## GUCA2A Guanylin in Homo sapiens

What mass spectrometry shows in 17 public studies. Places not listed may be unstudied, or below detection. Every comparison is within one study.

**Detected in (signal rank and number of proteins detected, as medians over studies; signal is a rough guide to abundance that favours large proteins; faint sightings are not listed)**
  urine: no. 180 of 1500 (7 studies, 120 to 290)
  intestine: no. 1000 of 2200 (1 study)
  ileum: no. 1800 of 3500 (1 study)
  colon goblet cells: no. 2700 of 6800 (1 study)
  jejunal mucosa: no. 3800 of 6400 (1 study)
  colon organoids: no. 5100 of 7500 (1 study)

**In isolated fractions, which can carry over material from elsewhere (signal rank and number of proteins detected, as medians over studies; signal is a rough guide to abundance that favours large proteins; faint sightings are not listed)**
  urine, light chain extract: no. 44 of 160 (1 study)
  LS1034 cells, culture medium: no. 280 of 5700 (1 study)
  Caco-2 cells, culture medium: no. 490 of 2200 (1 study)
  colorectal cancer organoids, culture medium: no. 760 of 3700 (1 study)
  SW480 cells, culture medium: no. 1000 of 5100 (1 study)

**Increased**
  goblet cells vs stem cells [goblet cells of human colon organoids grown in vitro vs stem cells of human colon organoids grown in vitro]: 2× (n=3)
  CKD stage 5 vs healthy controls [urine of adult people]: 6.4× (n=6)
  CKD stage 5 vs CKD stage 1 [urine of adult people]: 14× (n=9)
  recipients 4 weeks after transplantation vs donors before transplantation [urine of people in living kidney transplantation]: 1.6× (n=23)

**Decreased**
  colorectal cancer tumor vs adjacent normal tissue [colon tissue from colorectal cancer patients]: 2× (n=45)